**Canis lupus PDCD6IP, Programmed cell death 6 interacting protein**

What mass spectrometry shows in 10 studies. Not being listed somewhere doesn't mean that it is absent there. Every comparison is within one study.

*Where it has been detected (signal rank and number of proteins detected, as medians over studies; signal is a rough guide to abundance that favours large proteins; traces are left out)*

  SI-6 cells (Canis lupus familiaris with Influenza A virus): rank 150 of 1300 (1 study)
  MDCK cells (Canis lupus familiaris with Influenza A virus): rank 150 of 1300 (1 study)
  endothelial colony-forming cells: rank 1500 of 7200 (1 study)
  mammary tumor: rank 1100 of 2000 (1 study)

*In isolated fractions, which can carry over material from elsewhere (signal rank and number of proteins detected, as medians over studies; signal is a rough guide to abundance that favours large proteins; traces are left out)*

  dog uterine stromal cells, extracellular vesicles: rank 11 of 2200 (1 study)
  MDCK cells, extracellular vesicles: rank 8 of 680 (2 studies, 8 to 9)
  adipose-derived mesenchymal stem cells, culture medium: rank 180 of 770 (1 study)
  distal colon, mucus: rank 580 of 3600 (1 study)
  jejunum, mucus: rank 650 of 3500 (1 study)
  proximal colon, mucus: rank 700 of 3200 (1 study)
  duodenum, mucus: rank 740 of 3300 (1 study)

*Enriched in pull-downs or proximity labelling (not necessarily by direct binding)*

  anti-GFP pull-downs from MDCK-C7 cells expressing tagged human claudins or GFP | claudin 7 pull-down vs GFP alone | 2.5x (n=4)

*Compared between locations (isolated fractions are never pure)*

  pooled cerebrospinal fluid from dogs | SEC fraction 3 (EV-enriched) vs intact CSF | 39x higher (n=3)
  pooled cerebrospinal fluid from dogs | SEC fraction 3 vs SEC fraction 4 | 4.7x higher (n=3)
  pooled cerebrospinal fluid from dogs | SEC fraction 3 vs SEC fraction 5 | 23x higher (n=3)